Title: Ig lambda-1 chain V region S43 (P01727) in Mus musculus

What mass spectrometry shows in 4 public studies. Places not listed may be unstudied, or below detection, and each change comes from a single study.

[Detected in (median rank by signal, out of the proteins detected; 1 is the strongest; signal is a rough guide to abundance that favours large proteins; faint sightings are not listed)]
• urine	no. 170 of 600 (2 studies, 140 to 200)
• cecal contents (microbial community with Mus musculus)	no. 430 of 1800 (1 study)
• lineage-negative bone marrow cells	no. 1700 of 4000 (1 study)